Arabidopsis thaliana Guanosine nucleotide diphosphate dissociation inhibitor 2 (GDI2)

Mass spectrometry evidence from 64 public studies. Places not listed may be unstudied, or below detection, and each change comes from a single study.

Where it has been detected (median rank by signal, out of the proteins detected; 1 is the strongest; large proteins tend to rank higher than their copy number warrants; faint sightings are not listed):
* cell suspension culture: rank 76 of 4800 (1 study)
* root: rank 500 of 5700 (6 studies, 290 to 780)
* mature pollen: rank 450 of 3700 (1 study)
* cultured cells: rank 530 of 3500 (3 studies, 370 to 680)
* shoot: rank 720 of 4400 (5 studies, 390 to 990)
* seedling: rank 820 of 3800 (19 studies, middle half 580 to 970)
* leaf: rank 680 of 2600 (13 studies, middle half 560 to 970)
* leaf epidermis: rank 840 of 3700 (1 study)
* rosette: rank 870 of 3100 (4 studies, 240 to 1600)
* seed: rank 1100 of 4600 (2 studies, 740 to 1400)
* dry seed: rank 880 of 2800 (1 study)
* whole plant: rank 1100 of 4600 (5 studies, 530 to 2700)
* leaf epidermis (Arabidopsis thaliana with Fusarium graminearum): rank 1200 of 3600 (1 study)
* seedling (Arabidopsis thaliana with Actinacidiphila bryophytorum): rank 1300 of 2400 (1 study)
* seedling (Arabidopsis thaliana with Actinacidiphila cocklensis): rank 1400 of 2400 (1 study)

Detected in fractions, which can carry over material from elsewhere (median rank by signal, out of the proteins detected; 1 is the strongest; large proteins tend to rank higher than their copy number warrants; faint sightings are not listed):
* cell suspension culture, soluble fraction: rank 76 of 6000 (1 study)
* cotyledon, soluble fraction: rank 220 of 1800 (1 study)
* cultured cells, clathrin-coated vesicles: rank 400 of 3400 (1 study)
* hypocotyl, cytosol: rank 430 of 2900 (1 study)
* chloroplasts: rank 540 of 3700 (1 study)
* root, plasma membrane: rank 930 of 4800 (1 study)
* seed, polysomes: rank 1100 of 5300 (1 study)
* inflorescence, nuclei-enriched extract: rank 850 of 3200 (1 study)
* seed, monosomes: rank 1200 of 6300 (1 study)

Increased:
* G. diazotrophicus PAL5 volatiles (21 days) vs no volatiles, in roots of Arabidopsis thaliana seedlings: 3.1× (n=3)
* 48 h vs 26 h after imbibition, in seeds of Arabidopsis thaliana Col-0: 2.2× (n=3)

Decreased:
* light-grown vs dark-grown, in Arabidopsis thaliana cell suspension cultures: 1.7× (n=4)